== Protein content of mouse brain from an MPTP model of Parkinson's disease with or without intranasal balenine (rows 1–250 of 3763) ==

Mice were given MPTP, a toxin that is converted in the brain to MPP+ and selectively kills dopaminergic neurons, reproducing features of Parkinson's disease. Some of the animals also received intranasal balenine, a carnosine analog whose methylated imidazole makes it resistant to carnosine-degrading enzymes and which has antioxidant, pH-buffering and metal-chelating properties. Brain tissue from the treated and untreated animals is considered together here.

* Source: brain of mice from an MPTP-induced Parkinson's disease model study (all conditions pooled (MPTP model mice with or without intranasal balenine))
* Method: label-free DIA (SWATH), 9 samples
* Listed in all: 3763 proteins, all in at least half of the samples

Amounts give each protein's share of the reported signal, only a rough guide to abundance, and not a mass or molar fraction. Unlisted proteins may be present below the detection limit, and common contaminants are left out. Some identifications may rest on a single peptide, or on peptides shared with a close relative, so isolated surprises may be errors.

gene	accession	protein_name	amount (%)	detected_in
Mbp	P04370	Myelin basic protein	4.9	9/9
Ppia	P17742	Peptidyl-prolyl cis-trans isomerase A	2.7	9/9
Actb/Actg1	P60710	Actin, cytoplasmic 1	1.2	9/9
Tubb4a/Tubb4b/Tubb5	Q9D6F9	Tubulin beta-4A chain	1.1	9/9
Sod1	P08228	Superoxide dismutase [Cu-Zn]	1.1	9/9
Tubb6/Tubb3	Q922F4	Tubulin beta-6 chain	1	9/9
Gapdh	P16858	Glyceraldehyde-3-phosphate dehydrogenase	0.96	9/9
Atp5f1b	P56480	ATP synthase F(1) complex catalytic subunit beta, mitochondrial	0.95	9/9
Dpysl2	O08553	Dihydropyrimidinase-related protein 2	0.83	9/9
Ckb	Q04447	Creatine kinase B-type	0.82	9/9
Hspa8	P63017	Heat shock cognate 71 kDa protein	0.8	9/9
Mdh2	P08249	Malate dehydrogenase, mitochondrial	0.7	9/9
Dpysl4	O35098	Dihydropyrimidinase-related protein 4	0.69	9/9
Ywhae	P62259	14-3-3 protein epsilon	0.69	9/9
Tuba1a/Tuba4a/Tuba1b/…	P68369	Tubulin alpha-1A chain	0.66	9/9
Calm2/Calm3/Calm1	P0DP27	Calmodulin-2	0.65	9/9
Tmsb4x	P20065	Thymosin beta-4	0.63	9/9
Pkm	P52480	Pyruvate kinase PKM	0.56	9/9
Glul	P15105	Glutamine synthetase	0.54	9/9
Pgam1	Q9DBJ1	Phosphoglycerate mutase 1	0.53	9/9
Pcp4	P63054	Calmodulin regulator protein PCP4	0.49	9/9
Atp5f1a	Q03265	ATP synthase F(1) complex subunit alpha, mitochondrial	0.49	9/9
Tuba8/Tuba1a/Tuba3a/…	Q9JJZ2	Tubulin alpha-8 chain	0.44	9/9
Eno1	P17182	Alpha-enolase	0.42	9/9
Tpi1	P17751	Triosephosphate isomerase	0.42	9/9
Snca	O55042	Alpha-synuclein	0.41	9/9
Hspe1	Q64433	10 kDa heat shock protein, mitochondrial	0.41	9/9
Pebp1	P70296	Phosphatidylethanolamine-binding protein 1	0.4	9/9
Tubb2a/Tubb2b	Q7TMM9	Tubulin beta-2A chain	0.4	9/9
Uqcrfs1	Q9CR68	Cytochrome b-c1 complex subunit Rieske, mitochondrial	0.39	9/9
Gnb2/Gnb1	P62880	Guanine nucleotide-binding protein G(I)/G(S)/G(T) subunit beta-2	0.39	9/9
Ywhaz	P63101	14-3-3 protein zeta/delta	0.39	9/9
Aco2	Q99KI0	Aconitate hydratase, mitochondrial	0.38	9/9
Ywhag	P61982	14-3-3 protein gamma	0.38	9/9
Aldoa	P05064	Fructose-bisphosphate aldolase A	0.38	9/9
Stmn1	P54227	Stathmin	0.34	9/9
Atp5pd	Q9DCX2	ATP synthase peripheral stalk subunit d, mitochondrial	0.34	9/9
Got2	P05202	Aspartate aminotransferase, mitochondrial	0.32	9/9
Ppp3ca/Ppp3cc/Ppp3cb	P63328	Protein phosphatase 3 catalytic subunit alpha	0.32	9/9
Uchl1	Q9R0P9	Ubiquitin carboxyl-terminal hydrolase isozyme L1	0.31	9/9
Pdha1	P35486	Pyruvate dehydrogenase E1 component subunit alpha, somatic form, mitochondrial	0.31	9/9
Mdh1	P14152	Malate dehydrogenase, cytoplasmic	0.31	9/9
Atp5po	Q9DB20	ATP synthase peripheral stalk subunit OSCP, mitochondrial	0.3	9/9
Atp1a3	Q6PIC6	Sodium/potassium-transporting ATPase subunit alpha-3	0.29	9/9
Sncg	Q9Z0F7	Gamma-synuclein	0.29	9/9
Cfl2/Cfl1	P45591	Cofilin-2	0.29	9/9
Pgk1	P09411	Phosphoglycerate kinase 1	0.28	9/9
Mif	P34884	Macrophage migration inhibitory factor	0.27	9/9
Atp5me	Q06185	ATP synthase F(0) complex subunit e, mitochondrial	0.27	9/9
Syn1	O88935	Synapsin-1	0.27	9/9
Atp5f1d	Q9D3D9	ATP synthase F(1) complex subunit delta, mitochondrial	0.27	9/9
Alb	P07724	Albumin	0.27	9/9
Psap	Q61207	Prosaposin	0.26	9/9
Sh3gl2/Sh3gl1	Q62420	Endophilin-A1	0.25	9/9
Eno2	P17183	Gamma-enolase	0.25	9/9
Arhgdia	Q99PT1	Rho GDP-dissociation inhibitor 1	0.24	9/9
Park7	Q99LX0	Parkinson disease protein 7 homolog	0.24	9/9
Hbb-b1	P02088	Hemoglobin subunit beta-1	0.24	9/9
Dbi	P31786	Acyl-CoA-binding protein	0.23	9/9
Cplx1/Cplx2	P63040	Complexin-1	0.23	9/9
Map1a	Q9QYR6	Microtubule-associated protein 1A	0.23	9/9
Aldoc	P05063	Fructose-bisphosphate aldolase C	0.22	9/9
Ckmt1	P30275	Creatine kinase U-type, mitochondrial	0.22	9/9
Got1	P05201	Aspartate aminotransferase, cytoplasmic	0.22	9/9
Pacsin1	Q61644	Protein kinase C and casein kinase substrate in neurons protein 1	0.22	9/9
Prdx5	P99029	Peroxiredoxin-5, mitochondrial	0.21	9/9
Sfn	O70456	14-3-3 protein sigma	0.21	9/9
Ppp1r1b	Q60829	Protein phosphatase 1 regulatory subunit 1B	0.21	9/9
Tubb5	P99024	Tubulin beta-5 chain	0.21	9/9
Actbl2	Q8BFZ3	Beta-actin-like protein 2	0.21	9/9
Uba52/Ubc/Rps27a/…	P62984	Ubiquitin-ribosomal protein eL40 fusion protein	0.2	9/9
Fkbp1a	P26883	Peptidyl-prolyl cis-trans isomerase FKBP1A	0.2	9/9
Pdhb	Q9D051	Pyruvate dehydrogenase E1 component subunit beta, mitochondrial	0.2	9/9
Ldhb	P16125	L-lactate dehydrogenase B chain	0.2	9/9
Vcp	Q01853	Transitional endoplasmic reticulum ATPase	0.2	9/9
Gap43	P06837	Neuromodulin	0.19	9/9
Tagln2	Q9WVA4	Transgelin-2	0.19	9/9
Pcsk1n	Q9QXV0	ProSAAS	0.19	9/9
Glud1	P26443	Glutamate dehydrogenase 1, mitochondrial	0.19	9/9
Uqcrb	Q9D855	Cytochrome b-c1 complex subunit 7	0.19	9/9
Prdx6	O08709	Peroxiredoxin-6	0.19	9/9
Hspd1	P63038	60 kDa heat shock protein, mitochondrial	0.19	9/9
Nptn	P97300	Neuroplastin	0.19	9/9
Mapt	P10637	Microtubule-associated protein tau	0.19	9/9
Map2	P20357	Microtubule-associated protein 2	0.19	9/9
Syn2	Q64332	Synapsin-2	0.19	9/9
Atp5pf	P97450	ATP synthase peripheral stalk subunit F6, mitochondrial	0.19	9/9
Gdi1	P50396	Rab GDP dissociation inhibitor alpha	0.19	9/9
Nme1	P15532	Nucleoside diphosphate kinase A	0.18	9/9
Atp6v1a	P50516	V-type proton ATPase catalytic subunit A	0.18	9/9
Plp1	P60202	Myelin proteolipid protein	0.18	9/9
Ca2	P00920	Carbonic anhydrase 2	0.17	9/9
Calr	P14211	Calreticulin	0.17	9/9
Stxbp1	O08599	Syntaxin-binding protein 1	0.17	9/9
Tppp	Q7TQD2	Tubulin polymerization-promoting protein	0.17	9/9
Gstp1	P19157	Glutathione S-transferase P 1	0.17	9/9
Uqcrc1	Q9CZ13	Cytochrome b-c1 complex subunit 1, mitochondrial	0.17	9/9
Dld	O08749	Dihydrolipoyl dehydrogenase, mitochondrial	0.17	9/9
Sncb	Q91ZZ3	Beta-synuclein	0.17	9/9
Crmp1	P97427	Dihydropyrimidinase-related protein 1	0.16	9/9
Gnao1	P18872	Guanine nucleotide-binding protein G(o) subunit alpha	0.16	9/9
Slc25a5/Slc25a31/Slc25a4	P51881	ADP/ATP translocase 2	0.16	9/9
Gstm1	P10649	Glutathione S-transferase Mu 1	0.16	9/9
Txn	P10639	Thioredoxin	0.16	9/9
Ndufa4	Q62425	Cytochrome c oxidase subunit NDUFA4	0.16	9/9
Bcan	Q61361	Brevican core protein	0.16	9/9
Idh3a	Q9D6R2	Isocitrate dehydrogenase [NAD] subunit alpha, mitochondrial	0.16	9/9
Gatd3	Q9D172	Glutamine amidotransferase-like class 1 domain-containing protein 3, mitochondrial	0.15	9/9
Eef1a2	P62631	Elongation factor 1-alpha 2	0.15	9/9
Sh3bgrl3	Q91VW3	SH3 domain-binding glutamic acid-rich-like protein 3	0.15	9/9
Bin1	O08539	Myc box-dependent-interacting protein 1	0.15	9/9
Fth1	P09528	Ferritin heavy chain	0.15	9/9
Tkt	P40142	Transketolase	0.15	9/9
Ube2v1/Ube2v2	Q9CZY3	Ubiquitin-conjugating enzyme E2 variant 1	0.15	9/9
Suclg1	Q9WUM5	Succinate--CoA ligase [ADP/GDP-forming] subunit alpha, mitochondrial	0.15	9/9
Prrt2	E9PUL5	Proline-rich transmembrane protein 2	0.15	9/9
Sod2	P09671	Superoxide dismutase [Mn], mitochondrial	0.15	9/9
Clta	O08585	Clathrin light chain A	0.15	9/9
Ywhab	Q9CQV8	14-3-3 protein beta/alpha	0.14	9/9
Hsp90aa1	P07901	Heat shock protein HSP 90-alpha	0.14	9/9
Vdac1	Q60932	Non-selective voltage-gated ion channel VDAC1	0.14	9/9
Pdxp	P60487	Chronophin	0.14	9/9
Map6	Q7TSJ2	Microtubule-associated protein 6	0.14	9/9
Rtn4	Q99P72	Reticulon-4	0.14	9/9
Hint1	P70349	Adenosine 5'-monophosphoramidase HINT1	0.14	9/9
Pfn2	Q9JJV2	Profilin-2	0.14	9/9
Dnm1	P39053	Dynamin-1	0.14	9/9
Atp6v1e1	P50518	V-type proton ATPase subunit E 1	0.14	9/9
Basp1	Q91XV3	Brain acid soluble protein 1	0.13	9/9
Uqcrh	P99028	Cytochrome b-c1 complex subunit 6, mitochondrial	0.13	9/9
Atp1b1	P14094	Sodium/potassium-transporting ATPase subunit beta-1	0.13	9/9
Amph	Q7TQF7	Amphiphysin	0.13	9/9
Mapre3	Q6PER3	Microtubule-associated protein RP/EB family member 3	0.13	9/9
Atp5f1c	Q91VR2	ATP synthase F(1) complex subunit gamma, mitochondrial	0.13	9/9
Septin7	O55131	Septin-7	0.13	9/9
Nherf1	P70441	Na(+)/H(+) exchange regulatory cofactor NHE-RF1	0.13	9/9
Glo1	Q9CPU0	Lactoylglutathione lyase	0.13	9/9
Ddt	O35215	D-dopachrome decarboxylase	0.12	9/9
Epb41/Epb41l3/Epb41l1	P48193	Protein 4.1	0.12	9/9
Apoe	P08226	Apolipoprotein E	0.12	9/9
Atp6v1b2	P62814	V-type proton ATPase subunit B, brain isoform	0.12	9/9
Prdx2	Q61171	Peroxiredoxin-2	0.12	9/9
Prdx1	P35700	Peroxiredoxin-1	0.12	9/9
Cltb	Q6IRU5	Clathrin light chain B	0.12	9/9
Uqcrc2	Q9DB77	Cytochrome b-c1 complex subunit 2, mitochondrial	0.12	9/9
Ube2n	P61089	Ubiquitin-conjugating enzyme E2 N	0.12	9/9
Vsnl1	P62761	Visinin-like protein 1	0.12	9/9
Ywhah	P68510	14-3-3 protein eta	0.12	9/9
Dlat	Q8BMF4	Dihydrolipoyllysine-residue acetyltransferase component of pyruvate dehydrogenase complex, mitochondrial	0.12	9/9
Ppp3r1	Q63810	Calcineurin subunit B type 1	0.12	9/9
Gna13	P27601	Guanine nucleotide-binding protein subunit alpha-13	0.11	9/9
Septin5	Q9Z2Q6	Septin-5	0.11	9/9
Hspa5	P20029	Endoplasmic reticulum chaperone BiP	0.11	9/9
Tpm1	P58771	Tropomyosin alpha-1 chain	0.11	9/9
Pgp	Q8CHP8	Glycerol-3-phosphate phosphatase	0.11	9/9
Dynll1/Dynll2	P63168	Dynein light chain 1, cytoplasmic	0.11	9/9
Hsp90ab1	P11499	Heat shock protein HSP 90-beta	0.11	9/9
Arf2/Arf3/Arf1	Q8BSL7	ADP-ribosylation factor 2	0.11	9/9
Rab15	Q8K386	Ras-related protein Rab-15	0.11	9/9
Uba1y/Uba1	P31254	Ubiquitin-like modifier-activating enzyme 1 Y	0.11	9/9
Ak1	Q9R0Y5	Adenylate kinase isoenzyme 1	0.11	9/9
Fabp3	P11404	Fatty acid-binding protein, heart	0.11	9/9
Dlst	Q9D2G2	Dihydrolipoyllysine-residue succinyltransferase component of 2-oxoglutarate dehydrogenase complex, mitochondrial	0.11	9/9
Hnrnpk	P61979	Heterogeneous nuclear ribonucleoprotein K	0.11	9/9
Nup85	Q8R480	Nuclear pore complex protein Nup85	0.11	8/9
Pak1	O88643	Serine/threonine-protein kinase PAK 1	0.11	9/9
Fscn1	Q61553	Fascin	0.1	9/9
Map1b	P14873	Microtubule-associated protein 1B	0.1	9/9
Cnp	P16330	2',3'-cyclic-nucleotide 3'-phosphodiesterase	0.1	9/9
Rtn1	Q8K0T0	Reticulon-1	0.1	9/9
Ptprz1	B9EKR1	Receptor-type tyrosine-protein phosphatase zeta	0.1	9/9
Ldha	P06151	L-lactate dehydrogenase A chain	0.1	9/9
Ndufv2	Q9D6J6	NADH dehydrogenase [ubiquinone] flavoprotein 2, mitochondrial	0.1	9/9
Calb2	Q08331	Calretinin	0.1	9/9
Trap1	Q9CQN1	Heat shock protein 75 kDa, mitochondrial	0.1	9/9
Snap25	P60879	Synaptosomal-associated protein 25	0.098	9/9
Nedd8	P29595	Ubiquitin-like protein NEDD8	0.096	9/9
Cox6b1	P56391	Cytochrome c oxidase subunit 6B1	0.096	9/9
St13	Q99L47	Hsc70-interacting protein	0.095	9/9
Cox5a	P12787	Cytochrome c oxidase subunit 5A, mitochondrial	0.095	9/9
Sec31a	Q3UPL0	Protein transport protein Sec31A	0.094	9/9
Syp	Q62277	Synaptophysin	0.094	9/9
Dstn	Q9R0P5	Destrin	0.094	9/9
Acot7	Q91V12	Cytosolic acyl coenzyme A thioester hydrolase	0.094	9/9
Hspa9	P38647	Stress-70 protein, mitochondrial	0.094	9/9
Rplp2	P99027	Large ribosomal subunit protein P2	0.093	9/9
Rida	P52760	2-iminobutanoate/2-iminopropanoate deaminase	0.093	9/9
Fabp5	Q05816	Fatty acid-binding protein 5	0.092	9/9
Auh	Q9JLZ3	Methylglutaconyl-CoA hydratase, mitochondrial	0.092	9/9
Camk2a	P11798	Calcium/calmodulin-dependent protein kinase type II subunit alpha	0.091	9/9
Cadm2	Q8BLQ9	Cell adhesion molecule 2	0.09	9/9
Gprin1	Q3UNH4	G protein-regulated inducer of neurite outgrowth 1	0.09	9/9
Ndrg2	Q9QYG0	Protein NDRG2	0.09	9/9
Crym	O54983	Ketimine reductase mu-crystallin	0.089	9/9
Aldh5a1	Q8BWF0	Succinate-semialdehyde dehydrogenase, mitochondrial	0.089	9/9
Psmb6	Q60692	Proteasome subunit beta type-6	0.087	9/9
Phb2	O35129	Prohibitin-2	0.087	9/9
Tceal3/Tceal5	Q8R0A5	Transcription elongation factor A protein-like 3	0.087	9/9
Camkv	Q3UHL1	CaM kinase-like vesicle-associated protein	0.086	9/9
Necap1	Q9CR95	Adaptin ear-binding coat-associated protein 1	0.086	9/9
Cand1	Q6ZQ38	Cullin-associated NEDD8-dissociated protein 1	0.085	9/9
Stip1	Q60864	Stress-induced-phosphoprotein 1	0.085	9/9
Nsf	P46460	Vesicle-fusing ATPase	0.085	9/9
Oxct1	Q9D0K2	Succinyl-CoA:3-ketoacid coenzyme A transferase 1, mitochondrial	0.085	9/9
Ncam1	P13595	Neural cell adhesion molecule 1	0.083	9/9
Septin6/Septin8/Septin11	Q9R1T4	Septin-6	0.082	9/9
Tufm	Q8BFR5	Elongation factor Tu, mitochondrial	0.082	9/9
Gpi	P06745	Glucose-6-phosphate isomerase	0.082	9/9
Ndufa7	Q9Z1P6	NADH dehydrogenase [ubiquinone] 1 alpha subcomplex subunit 7	0.081	9/9
Ctss	O70370	Cathepsin S	0.081	9/9
Otub1	Q7TQI3	Ubiquitin thioesterase OTUB1	0.081	9/9
Fh	P97807	Fumarate hydratase, mitochondrial	0.08	9/9
Rab3c	P62823	Ras-related protein Rab-3C	0.08	9/9
Psma7	Q9Z2U0	Proteasome subunit alpha type-7	0.08	9/9
Dlg1	Q811D0	Disks large homolog 1	0.079	9/9
Efhd2	Q9D8Y0	EF-hand domain-containing protein D2	0.079	9/9
Epdr1	Q99M71	Mammalian ependymin-related protein 1	0.079	9/9
Rarres2	Q9DD06	Retinoic acid receptor responder protein 2	0.079	9/9
Psma4	Q9R1P0	Proteasome subunit alpha type-4	0.078	9/9
Vamp2	P63044	Vesicle-associated membrane protein 2	0.078	9/9
Ppp2cb/Ppp2ca	P62715	Serine/threonine-protein phosphatase 2A catalytic subunit beta isoform	0.078	9/9
Pfn1	P62962	Profilin-1	0.078	9/9
Bpnt1	Q9Z0S1	3'(2'),5'-bisphosphate nucleotidase 1	0.078	9/9
Ndufs1	Q91VD9	NADH-ubiquinone oxidoreductase 75 kDa subunit, mitochondrial	0.077	9/9
Pafah1b1	P63005	Platelet-activating factor acetylhydrolase IB subunit beta	0.077	9/9
Nme2	Q01768	Nucleoside diphosphate kinase B	0.077	9/9
Arpc1a	Q9R0Q6	Actin-related protein 2/3 complex subunit 1A	0.076	9/9
Hspa4	Q61316	Heat shock 70 kDa protein 4	0.076	9/9
Rph3a	P47708	Rabphilin-3A	0.075	9/9
Eef1a1	P10126	Elongation factor 1-alpha 1	0.075	9/9
Rps14	P62264	Small ribosomal subunit protein uS11	0.075	9/9
Timm13	P62075	Mitochondrial import inner membrane translocase subunit Tim13	0.075	9/9
Pura	P42669	Transcriptional activator protein Pur-alpha	0.075	9/9
Ensa	P60840	Alpha-endosulfine	0.074	9/9
Cycs	P62897	Cytochrome c, somatic	0.074	9/9
Ran	P62827	GTP-binding nuclear protein Ran	0.074	9/9
Ywhaq	P68254	14-3-3 protein theta	0.074	9/9
Tagln3	Q9R1Q8	Transgelin-3	0.074	9/9
Etfb	Q9DCW4	Electron transfer flavoprotein subunit beta	0.074	9/9
Gda	Q9R111	Guanine deaminase	0.073	9/9
Rab3a/Rab3d	P63011	Ras-related protein Rab-3A	0.073	9/9
Aldh2	P47738	Aldehyde dehydrogenase, mitochondrial	0.073	9/9
Dctn2	Q99KJ8	Dynactin subunit 2	0.073	9/9
Pcmt1	P23506	Protein-L-isoaspartate(D-aspartate) O-methyltransferase	0.073	9/9
Fbxo2	Q80UW2	F-box only protein 2	0.072	9/9
Pfdn1	Q9CWM4	Prefoldin subunit 1	0.072	9/9
Cttn	Q60598	Src substrate cortactin	0.07	9/9
Scrn1	Q9CZC8	Secernin-1	0.07	9/9
Ctsb	P10605	Cathepsin B	0.07	9/9
Acot13	Q9CQR4	Acyl-coenzyme A thioesterase 13	0.07	9/9

Myelin basic protein leads the list, followed by cyclophilin A, cytoskeletal actins and tubulins, glycolytic enzymes, brain creatine kinase and ATP synthase subunits, as expected for nervous tissue rich in myelin and mitochondria. Neuronal proteins such as alpha- and gamma-synuclein, UCHL1, stathmin and the neuronal Na+/K+-ATPase alpha-3 subunit rank high, and the prominence of PCP4 suggests that the sample includes regions where it is abundant, such as striatum or cerebellum. The profile mixes animals with and without balenine.